# Glycine max LOC100778785 (Dihydrolipoamide acetyltransferase component of pyruvate dehydrogenase complex) [I1MRK4]

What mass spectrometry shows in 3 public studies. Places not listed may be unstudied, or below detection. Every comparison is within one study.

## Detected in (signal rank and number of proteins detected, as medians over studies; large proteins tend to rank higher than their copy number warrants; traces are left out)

• root: #2000 of 5500 (1 study)
• alternative protein food: #2900 of 4300 (1 study)
• leaf: #4800 of 7200 (1 study)